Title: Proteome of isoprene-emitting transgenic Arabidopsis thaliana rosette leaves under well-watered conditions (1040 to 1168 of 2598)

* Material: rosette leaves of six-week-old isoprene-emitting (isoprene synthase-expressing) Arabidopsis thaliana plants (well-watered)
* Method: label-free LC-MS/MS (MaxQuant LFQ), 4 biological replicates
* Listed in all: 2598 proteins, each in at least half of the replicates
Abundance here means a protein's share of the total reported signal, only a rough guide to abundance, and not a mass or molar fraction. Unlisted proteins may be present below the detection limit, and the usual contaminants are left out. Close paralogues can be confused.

{"Rank": 1040, "Gene name": "HEXO1", "Accession": "A7WM73", "Protein": "Beta-hexosaminidase 1", "Amount (ppm)": 88, "Seen in": "4/4"}
{"Rank": 1041, "Gene name": "RPS3C", "Accession": "Q9FJA6", "Protein": "Small ribosomal subunit protein uS3x", "Amount (ppm)": 88, "Seen in": "4/4"}
{"Rank": 1042, "Gene name": "PNSL2", "Accession": "Q9XI73", "Protein": "Photosynthetic NDH subunit of lumenal location 2, chloroplastic", "Amount (ppm)": 88, "Seen in": "4/4"}
{"Rank": 1043, "Gene name": "HSP70-9", "Accession": "Q8GUM2", "Protein": "Heat shock 70 kDa protein 9, mitochondrial", "Amount (ppm)": 88, "Seen in": "4/4"}
{"Rank": 1044, "Gene name": "PBE1", "Accession": "O23717", "Protein": "Proteasome subunit beta type-5-A", "Amount (ppm)": 88, "Seen in": "4/4"}
{"Rank": 1045, "Gene name": "At1g72550", "Accession": "Q9SGE9", "Protein": "Phenylalanine--tRNA ligase beta subunit, cytoplasmic", "Amount (ppm)": 87, "Seen in": "4/4"}
{"Rank": 1046, "Gene name": "TIF3H1", "Accession": "Q9C5Z2", "Protein": "Eukaryotic translation initiation factor 3 subunit H", "Amount (ppm)": 87, "Seen in": "4/4"}
{"Rank": 1047, "Gene name": "SBE2.1", "Accession": "O23647", "Protein": "1,4-alpha-glucan-branching enzyme 2-1, chloroplastic/amyloplastic", "Amount (ppm)": 87, "Seen in": "4/4"}
{"Rank": 1048, "Gene name": "RPL38A", "Accession": "O22860", "Protein": "Large ribosomal subunit protein eL38z/eL38y", "Amount (ppm)": 87, "Seen in": "4/4"}
{"Rank": 1049, "Gene name": "ndhU", "Accession": "Q84VQ4", "Protein": "NAD(P)H-quinone oxidoreductase subunit U, chloroplastic", "Amount (ppm)": 86, "Seen in": "4/4"}
{"Rank": 1050, "Gene name": "SYNO", "Accession": "O48593", "Protein": "Asparagine--tRNA ligase, chloroplastic/mitochondrial", "Amount (ppm)": 86, "Seen in": "4/4"}
{"Rank": 1051, "Gene name": "PBC1", "Accession": "Q9XI05", "Protein": "Proteasome subunit beta type-3-A", "Amount (ppm)": 86, "Seen in": "4/4"}
{"Rank": 1052, "Gene name": "PFK1", "Accession": "Q9M0F9", "Protein": "ATP-dependent 6-phosphofructokinase 1", "Amount (ppm)": 86, "Seen in": "4/4"}
{"Rank": 1053, "Gene name": "PIFI", "Accession": "Q9LVZ5", "Protein": "Protein POST-ILLUMINATION CHLOROPHYLL FLUORESCENCE INCREASE, chloroplastic", "Amount (ppm)": 86, "Seen in": "4/4"}
{"Rank": 1054, "Gene name": "OVA2", "Accession": "Q8RXK8", "Protein": "Isoleucine--tRNA ligase, chloroplastic/mitochondrial", "Amount (ppm)": 86, "Seen in": "4/4"}
{"Rank": 1055, "Gene name": "SBT1.6", "Accession": "O49607", "Protein": "Subtilisin-like protease SBT1.6", "Amount (ppm)": 86, "Seen in": "4/4"}
{"Rank": 1056, "Gene name": "At1g60710", "Accession": "Q93ZN2", "Protein": "Probable aldo-keto reductase 4", "Amount (ppm)": 86, "Seen in": "4/4"}
{"Rank": 1057, "Gene name": "PDS", "Accession": "Q07356", "Protein": "15-cis-phytoene desaturase, chloroplastic/chromoplastic", "Amount (ppm)": 85, "Seen in": "4/4"}
{"Rank": 1058, "Gene name": "NUDT3", "Accession": "Q8L831", "Protein": "Nudix hydrolase 3", "Amount (ppm)": 84, "Seen in": "4/4"}
{"Rank": 1059, "Gene name": "At3g12800", "Accession": "Q9LTV6", "Protein": "Peroxisomal 2,4-dienoyl-CoA reductase [(3E)-enoyl-CoA-producing]", "Amount (ppm)": 84, "Seen in": "4/4"}
{"Rank": 1060, "Gene name": "PAB8", "Accession": "Q9FXA2", "Protein": "Polyadenylate-binding protein 8", "Amount (ppm)": 84, "Seen in": "4/4"}
{"Rank": 1061, "Gene name": "BIG5", "Accession": "F4IXW2", "Protein": "Brefeldin A-inhibited guanine nucleotide-exchange protein 5", "Amount (ppm)": 84, "Seen in": "4/4"}
{"Rank": 1062, "Gene name": "ASP3", "Accession": "P46644", "Protein": "Aspartate aminotransferase 3, chloroplastic", "Amount (ppm)": 84, "Seen in": "4/4"}
{"Rank": 1063, "Gene name": "PPD3", "Accession": "Q9S720", "Protein": "PsbP domain-containing protein 3, chloroplastic", "Amount (ppm)": 84, "Seen in": "4/4"}
{"Rank": 1064, "Gene name": "GDI1", "Accession": "Q96254", "Protein": "Guanosine nucleotide diphosphate dissociation inhibitor 1", "Amount (ppm)": 84, "Seen in": "4/4"}
{"Rank": 1065, "Gene name": "ndhN", "Accession": "Q9LVM2", "Protein": "NAD(P)H-quinone oxidoreductase subunit N, chloroplastic", "Amount (ppm)": 84, "Seen in": "4/4"}
{"Rank": 1066, "Gene name": "AT1G48860.1", "Accession": "AT1G48860.1", "Protein": "", "Amount (ppm)": 83, "Seen in": "4/4"}
{"Rank": 1067, "Gene name": "CGR2", "Accession": "Q9M2Y6", "Protein": "Probable pectin methylesterase CGR2", "Amount (ppm)": 83, "Seen in": "4/4"}
{"Rank": 1068, "Gene name": "AT1G74910.2", "Accession": "AT1G74910.2", "Protein": "", "Amount (ppm)": 83, "Seen in": "4/4"}
{"Rank": 1069, "Gene name": "STR11", "Accession": "Q0WWT7", "Protein": "Rhodanese-like domain-containing protein 11, chloroplastic", "Amount (ppm)": 83, "Seen in": "4/4"}
{"Rank": 1070, "Gene name": "At2g35410", "Accession": "AT2G35410", "Protein": "Putative chloroplast RNA binding protein", "Amount (ppm)": 83, "Seen in": "4/4"}
{"Rank": 1071, "Gene name": "PAP2", "Accession": "O49629", "Protein": "Probable plastid-lipid-associated protein 2, chloroplastic", "Amount (ppm)": 83, "Seen in": "4/4"}
{"Rank": 1072, "Gene name": "GGT1", "Accession": "Q8VYW6", "Protein": "Glutathione hydrolase 1", "Amount (ppm)": 83, "Seen in": "4/4"}
{"Rank": 1073, "Gene name": "ALPHAC-AD/ALPHA-ADR", "Accession": "Q8LPK4", "Protein": "AP-2 complex subunit alpha-2", "Amount (ppm)": 83, "Seen in": "4/4"}
{"Rank": 1074, "Gene name": "At2g21390", "Accession": "Q9SJT9", "Protein": "Coatomer subunit alpha-2", "Amount (ppm)": 83, "Seen in": "4/4"}
{"Rank": 1075, "Gene name": "At1g30630", "Accession": "Q9SA78", "Protein": "Coatomer subunit epsilon-1", "Amount (ppm)": 82, "Seen in": "4/4"}
{"Rank": 1076, "Gene name": "AT1G70770.2", "Accession": "AT1G70770.2", "Protein": "", "Amount (ppm)": 82, "Seen in": "4/4"}
{"Rank": 1077, "Gene name": "ABCC14", "Accession": "Q9LZJ5", "Protein": "ABC transporter C family member 14", "Amount (ppm)": 82, "Seen in": "4/4"}
{"Rank": 1078, "Gene name": "CLPR2", "Accession": "Q9XJ36", "Protein": "ATP-dependent Clp protease proteolytic subunit-related protein 2, chloroplastic", "Amount (ppm)": 82, "Seen in": "4/4"}
{"Rank": 1079, "Gene name": "At3g12390", "Accession": "Q9LHG9", "Protein": "Nascent polypeptide-associated complex subunit alpha-like protein 1", "Amount (ppm)": 82, "Seen in": "4/4"}
{"Rank": 1080, "Gene name": "CP31B", "Accession": "Q9FGS0", "Protein": "RNA-binding protein CP31B, chloroplastic", "Amount (ppm)": 82, "Seen in": "4/4"}
{"Rank": 1081, "Gene name": "GSTU27", "Accession": "Q9LZG7", "Protein": "Glutathione S-transferase U27", "Amount (ppm)": 82, "Seen in": "4/4"}
{"Rank": 1082, "Gene name": "PYRE-F", "Accession": "Q42586", "Protein": "Uridine 5'-monophosphate synthase", "Amount (ppm)": 82, "Seen in": "4/4"}
{"Rank": 1083, "Gene name": "AT3G53750.1", "Accession": "AT3G53750.1", "Protein": "", "Amount (ppm)": 82, "Seen in": "4/4"}
{"Rank": 1084, "Gene name": "RNJ", "Accession": "Q84W56", "Protein": "Ribonuclease J", "Amount (ppm)": 81, "Seen in": "4/4"}
{"Rank": 1085, "Gene name": "KAB1", "Accession": "O23016", "Protein": "Probable voltage-gated potassium channel subunit beta", "Amount (ppm)": 81, "Seen in": "4/4"}
{"Rank": 1086, "Gene name": "CML13", "Accession": "Q94AZ4", "Protein": "Probable calcium-binding protein CML13", "Amount (ppm)": 81, "Seen in": "4/4"}
{"Rank": 1087, "Gene name": "ISA3", "Accession": "Q9M0S5", "Protein": "Isoamylase 3, chloroplastic", "Amount (ppm)": 81, "Seen in": "4/4"}
{"Rank": 1088, "Gene name": "OPR1/OPR2", "Accession": "Q8LAH7", "Protein": "12-oxophytodienoate reductase 1", "Amount (ppm)": 81, "Seen in": "4/4"}
{"Rank": 1089, "Gene name": "GSL-OH", "Accession": "Q9SKK4", "Protein": "Probable 2-oxoacid dependent dioxygenase", "Amount (ppm)": 81, "Seen in": "4/4"}
{"Rank": 1090, "Gene name": "LHCB4.3", "Accession": "Q9S7W1", "Protein": "Chlorophyll a-b binding protein CP29.3, chloroplastic", "Amount (ppm)": 81, "Seen in": "4/4"}
{"Rank": 1091, "Gene name": "ACLA-1/ACLA-2", "Accession": "Q9SGY2", "Protein": "ATP-citrate synthase alpha chain protein 1", "Amount (ppm)": 81, "Seen in": "4/4"}
{"Rank": 1092, "Gene name": "ACR12", "Accession": "Q9LZ23", "Protein": "ACT domain-containing protein ACR12", "Amount (ppm)": 81, "Seen in": "4/4"}
{"Rank": 1093, "Gene name": "At2g34250", "Accession": "AT2G34250", "Protein": "AT2G34250 protein", "Amount (ppm)": 80, "Seen in": "4/4"}
{"Rank": 1094, "Gene name": "ATS1", "Accession": "Q43307", "Protein": "Glycerol-3-phosphate acyltransferase, chloroplastic", "Amount (ppm)": 80, "Seen in": "4/4"}
{"Rank": 1095, "Gene name": "TIF3F1", "Accession": "O04202", "Protein": "Eukaryotic translation initiation factor 3 subunit F", "Amount (ppm)": 80, "Seen in": "4/4"}
{"Rank": 1096, "Gene name": "PIP", "Accession": "P93732", "Protein": "Proline iminopeptidase", "Amount (ppm)": 80, "Seen in": "4/4"}
{"Rank": 1097, "Gene name": "At1g18070", "Accession": "AT1G18070", "Protein": "T10F20.8 protein", "Amount (ppm)": 80, "Seen in": "4/4"}
{"Rank": 1098, "Gene name": "AT5G08570.1", "Accession": "AT5G08570.1", "Protein": "", "Amount (ppm)": 80, "Seen in": "4/4"}
{"Rank": 1099, "Gene name": "SBT4.1", "Accession": "F4IG09", "Protein": "Subtilisin-like protease SBT4.1", "Amount (ppm)": 80, "Seen in": "4/4"}
{"Rank": 1100, "Gene name": "GBSS1", "Accession": "Q9MAQ0", "Protein": "Granule-bound starch synthase 1, chloroplastic/amyloplastic", "Amount (ppm)": 79, "Seen in": "4/4"}
{"Rank": 1101, "Gene name": "MIRO1", "Accession": "Q8RXF8", "Protein": "Mitochondrial Rho GTPase 1", "Amount (ppm)": 79, "Seen in": "4/4"}
{"Rank": 1102, "Gene name": "At4g31530", "Accession": "AT4G31530", "Protein": "NAD(P)-binding domain-containing protein", "Amount (ppm)": 79, "Seen in": "4/4"}
{"Rank": 1103, "Gene name": "PBG1", "Accession": "Q7DLR9", "Protein": "Proteasome subunit beta type-4", "Amount (ppm)": 79, "Seen in": "4/4"}
{"Rank": 1104, "Gene name": "AT3G63160.1", "Accession": "AT3G63160.1", "Protein": "", "Amount (ppm)": 79, "Seen in": "4/4"}
{"Rank": 1105, "Gene name": "AT1G56050.1", "Accession": "AT1G56050.1", "Protein": "", "Amount (ppm)": 79, "Seen in": "4/4"}
{"Rank": 1106, "Gene name": "COX6B-1", "Accession": "Q9S7L9", "Protein": "Cytochrome c oxidase subunit 6b-1", "Amount (ppm)": 79, "Seen in": "4/4"}
{"Rank": 1107, "Gene name": "PAO", "Accession": "Q9FYC2", "Protein": "Pheophorbide a oxygenase, chloroplastic", "Amount (ppm)": 79, "Seen in": "4/4"}
{"Rank": 1108, "Gene name": "CHC2", "Accession": "Q0WLB5", "Protein": "Clathrin heavy chain 2", "Amount (ppm)": 79, "Seen in": "4/4"}
{"Rank": 1109, "Gene name": "At4g30010", "Accession": "AT4G30010", "Protein": "AT4g30010/F6G3_40", "Amount (ppm)": 79, "Seen in": "3/4"}
{"Rank": 1110, "Gene name": "PYRB", "Accession": "P49077", "Protein": "Aspartate carbamoyltransferase, chloroplastic", "Amount (ppm)": 78, "Seen in": "4/4"}
{"Rank": 1111, "Gene name": "LTA3", "Accession": "Q0WQF7", "Protein": "Dihydrolipoyllysine-residue acetyltransferase component 1 of pyruvate dehydrogenase complex, mitochondrial", "Amount (ppm)": 78, "Seen in": "4/4"}
{"Rank": 1112, "Gene name": "At2g36145", "Accession": "AT2G36145", "Protein": "Expressed protein", "Amount (ppm)": 78, "Seen in": "4/4"}
{"Rank": 1113, "Gene name": "AGT2", "Accession": "Q940M2", "Protein": "Alanine--glyoxylate aminotransferase 2 homolog 1, mitochondrial", "Amount (ppm)": 78, "Seen in": "4/4"}
{"Rank": 1114, "Gene name": "GATA", "Accession": "Q9LI77", "Protein": "Glutamyl-tRNA(Gln) amidotransferase subunit A, chloroplastic/mitochondrial", "Amount (ppm)": 78, "Seen in": "4/4"}
{"Rank": 1115, "Gene name": "MPK3", "Accession": "Q39023", "Protein": "Mitogen-activated protein kinase 3", "Amount (ppm)": 78, "Seen in": "4/4"}
{"Rank": 1116, "Gene name": "At5g39570", "Accession": "Q9FKA5", "Protein": "Uncharacterized protein At5g39570", "Amount (ppm)": 77, "Seen in": "4/4"}
{"Rank": 1117, "Gene name": "IAR4", "Accession": "Q8H1Y0", "Protein": "Pyruvate dehydrogenase E1 component subunit alpha-2, mitochondrial", "Amount (ppm)": 77, "Seen in": "4/4"}
{"Rank": 1118, "Gene name": "XK2", "Accession": "Q949W8", "Protein": "Xylulose kinase 2", "Amount (ppm)": 77, "Seen in": "4/4"}
{"Rank": 1119, "Gene name": "BGAL2", "Accession": "Q9LFA6", "Protein": "Beta-galactosidase 2", "Amount (ppm)": 77, "Seen in": "4/4"}
{"Rank": 1120, "Gene name": "TMN3", "Accession": "Q9ZPS7", "Protein": "Transmembrane 9 superfamily member 3", "Amount (ppm)": 77, "Seen in": "4/4"}
{"Rank": 1121, "Gene name": "At2g21620", "Accession": "AT2G21620", "Protein": "(thale cress) hypothetical protein", "Amount (ppm)": 77, "Seen in": "4/4"}
{"Rank": 1122, "Gene name": "At5g01750", "Accession": "Q9LZX1", "Protein": "Protein LURP-one-related 15", "Amount (ppm)": 76, "Seen in": "4/4"}
{"Rank": 1123, "Gene name": "At4g29480", "Accession": "AT4G29480", "Protein": "(thale cress) hypothetical protein", "Amount (ppm)": 76, "Seen in": "4/4"}
{"Rank": 1124, "Gene name": "LIL3.2", "Accession": "Q6NKS4", "Protein": "Light-harvesting complex-like protein 3 isotype 2, chloroplastic", "Amount (ppm)": 76, "Seen in": "4/4"}
{"Rank": 1125, "Gene name": "AT1G51805.1", "Accession": "AT1G51805.1", "Protein": "", "Amount (ppm)": 76, "Seen in": "4/4"}
{"Rank": 1126, "Gene name": "HACL", "Accession": "Q9LF46", "Protein": "2-hydroxyacyl-CoA lyase", "Amount (ppm)": 76, "Seen in": "4/4"}
{"Rank": 1127, "Gene name": "AT4G16450.2", "Accession": "AT4G16450.2", "Protein": "", "Amount (ppm)": 76, "Seen in": "4/4"}
{"Rank": 1128, "Gene name": "At1g04430", "Accession": "Q940J9", "Protein": "Probable methyltransferase PMT8", "Amount (ppm)": 76, "Seen in": "4/4"}
{"Rank": 1129, "Gene name": "CLPP5", "Accession": "Q9S834", "Protein": "ATP-dependent Clp protease proteolytic subunit 5, chloroplastic", "Amount (ppm)": 76, "Seen in": "4/4"}
{"Rank": 1130, "Gene name": "NRP1", "Accession": "Q9ZQ80", "Protein": "Nodulin-related protein 1", "Amount (ppm)": 75, "Seen in": "4/4"}
{"Rank": 1131, "Gene name": "DJ1F", "Accession": "Q9M1G8", "Protein": "DJ-1 protein homolog F", "Amount (ppm)": 75, "Seen in": "4/4"}
{"Rank": 1132, "Gene name": "At3g56460", "Accession": "AT3G56460", "Protein": "Enoyl reductase (ER) domain-containing protein", "Amount (ppm)": 75, "Seen in": "4/4"}
{"Rank": 1133, "Gene name": "HEXO3", "Accession": "Q8L7S6", "Protein": "Beta-hexosaminidase 3", "Amount (ppm)": 75, "Seen in": "4/4"}
{"Rank": 1134, "Gene name": "LACS9", "Accession": "Q9CAP8", "Protein": "Long chain acyl-CoA synthetase 9, chloroplastic", "Amount (ppm)": 75, "Seen in": "4/4"}
{"Rank": 1135, "Gene name": "YCF54", "Accession": "Q9LVM3", "Protein": "Protein YCF54, chloroplastic", "Amount (ppm)": 75, "Seen in": "4/4"}
{"Rank": 1136, "Gene name": "LSMT-L", "Accession": "Q9XI84", "Protein": "[Fructose-bisphosphate aldolase]-lysine N-methyltransferase, chloroplastic", "Amount (ppm)": 74, "Seen in": "4/4"}
{"Rank": 1137, "Gene name": "At5g42765", "Accession": "AT5G42765", "Protein": "Uncharacterized protein", "Amount (ppm)": 74, "Seen in": "4/4"}
{"Rank": 1138, "Gene name": "NLP3", "Accession": "Q8RUF8", "Protein": "Omega-amidase, chloroplastic", "Amount (ppm)": 74, "Seen in": "4/4"}
{"Rank": 1139, "Gene name": "RPL28", "Accession": "O22795", "Protein": "Large ribosomal subunit protein bL28c", "Amount (ppm)": 73, "Seen in": "4/4"}
{"Rank": 1140, "Gene name": "AKHSDH1", "Accession": "Q9SA18", "Protein": "Bifunctional aspartokinase/homoserine dehydrogenase 1, chloroplastic", "Amount (ppm)": 73, "Seen in": "4/4"}
{"Rank": 1141, "Gene name": "CCOAOMT1", "Accession": "O49499", "Protein": "Caffeoyl-CoA O-methyltransferase 1", "Amount (ppm)": 73, "Seen in": "4/4"}
{"Rank": 1142, "Gene name": "GLYR2", "Accession": "F4I907", "Protein": "Glyoxylate/succinic semialdehyde reductase 2, chloroplastic", "Amount (ppm)": 73, "Seen in": "4/4"}
{"Rank": 1143, "Gene name": "At5g42570", "Accession": "AT5G42570", "Protein": "Endoplasmic reticulum transmembrane protein", "Amount (ppm)": 73, "Seen in": "4/4"}
{"Rank": 1144, "Gene name": "PNSL4", "Accession": "Q9SCY3", "Protein": "Photosynthetic NDH subunit of lumenal location 4, chloroplastic", "Amount (ppm)": 73, "Seen in": "4/4"}
{"Rank": 1145, "Gene name": "At1g80480", "Accession": "AT1G80480", "Protein": "CobW C-terminal domain-containing protein", "Amount (ppm)": 73, "Seen in": "4/4"}
{"Rank": 1146, "Gene name": "AT1G45201.2", "Accession": "AT1G45201.2", "Protein": "", "Amount (ppm)": 73, "Seen in": "4/4"}
{"Rank": 1147, "Gene name": "GAMMACAL1", "Accession": "Q9FMV1", "Protein": "Gamma carbonic anhydrase-like 1, mitochondrial", "Amount (ppm)": 73, "Seen in": "4/4"}
{"Rank": 1148, "Gene name": "FAH", "Accession": "Q8RW90", "Protein": "Fumarylacetoacetase", "Amount (ppm)": 73, "Seen in": "4/4"}
{"Rank": 1149, "Gene name": "At5g11770", "Accession": "Q42577", "Protein": "NADH dehydrogenase [ubiquinone] iron-sulfur protein 7, mitochondrial", "Amount (ppm)": 73, "Seen in": "4/4"}
{"Rank": 1150, "Gene name": "CHLD", "Accession": "Q9SJE1", "Protein": "Magnesium-chelatase subunit ChlD, chloroplastic", "Amount (ppm)": 73, "Seen in": "4/4"}
{"Rank": 1151, "Gene name": "At4g10320", "Accession": "F4JLM5", "Protein": "Isoleucine--tRNA ligase, cytoplasmic", "Amount (ppm)": 73, "Seen in": "4/4"}
{"Rank": 1152, "Gene name": "PP2AA3", "Accession": "Q38951", "Protein": "Serine/threonine-protein phosphatase 2A 65 kDa regulatory subunit A gamma isoform", "Amount (ppm)": 72, "Seen in": "4/4"}
{"Rank": 1153, "Gene name": "At5g11560", "Accession": "AT5G11560", "Protein": "ER membrane protein complex subunit 1", "Amount (ppm)": 72, "Seen in": "4/4"}
{"Rank": 1154, "Gene name": "MRF3", "Accession": "Q8W4Q4", "Protein": "MA3 DOMAIN-CONTAINING TRANSLATION REGULATORY FACTOR 3", "Amount (ppm)": 72, "Seen in": "4/4"}
{"Rank": 1155, "Gene name": "TPL", "Accession": "Q94AI7", "Protein": "Protein TOPLESS", "Amount (ppm)": 72, "Seen in": "4/4"}
{"Rank": 1156, "Gene name": "NUDT7", "Accession": "Q9SU14", "Protein": "Nudix hydrolase 7", "Amount (ppm)": 72, "Seen in": "4/4"}
{"Rank": 1157, "Gene name": "MAP1B", "Accession": "Q9FV52", "Protein": "Methionine aminopeptidase 1B, chloroplastic", "Amount (ppm)": 72, "Seen in": "4/4"}
{"Rank": 1158, "Gene name": "At2g44050", "Accession": "O80575", "Protein": "6,7-dimethyl-8-ribityllumazine synthase, chloroplastic", "Amount (ppm)": 72, "Seen in": "4/4"}
{"Rank": 1159, "Gene name": "At3g57050", "Accession": "P53780", "Protein": "Cystathionine beta-lyase, chloroplastic", "Amount (ppm)": 72, "Seen in": "4/4"}
{"Rank": 1160, "Gene name": "PAB", "Accession": "Q94JY0", "Protein": "Protein IN CHLOROPLAST ATPASE BIOGENESIS, chloroplastic", "Amount (ppm)": 71, "Seen in": "4/4"}
{"Rank": 1161, "Gene name": "HSP70-17", "Accession": "F4JMJ1", "Protein": "Heat shock 70 kDa protein 17", "Amount (ppm)": 71, "Seen in": "4/4"}
{"Rank": 1162, "Gene name": "OVA4", "Accession": "Q8RXE9", "Protein": "Tryptophan--tRNA ligase, chloroplastic/mitochondrial", "Amount (ppm)": 71, "Seen in": "4/4"}
{"Rank": 1163, "Gene name": "PK", "Accession": "Q8W1X2", "Protein": "Pyridoxal kinase", "Amount (ppm)": 71, "Seen in": "4/4"}
{"Rank": 1164, "Gene name": "MFP2", "Accession": "Q9ZPI5", "Protein": "Peroxisomal fatty acid beta-oxidation multifunctional protein MFP2", "Amount (ppm)": 71, "Seen in": "4/4"}
{"Rank": 1165, "Gene name": "FLA9", "Accession": "Q9ZWA8", "Protein": "Fasciclin-like arabinogalactan protein 9", "Amount (ppm)": 71, "Seen in": "4/4"}
{"Rank": 1166, "Gene name": "At1g01170", "Accession": "AT1G01170", "Protein": "(thale cress) hypothetical protein", "Amount (ppm)": 71, "Seen in": "4/4"}
{"Rank": 1167, "Gene name": "SCPL49", "Accession": "P32826", "Protein": "Serine carboxypeptidase-like 49", "Amount (ppm)": 71, "Seen in": "4/4"}
{"Rank": 1168, "Gene name": "TGD2", "Accession": "Q9LTR2", "Protein": "Protein TRIGALACTOSYLDIACYLGLYCEROL 2, chloroplastic", "Amount (ppm)": 71, "Seen in": "4/4"}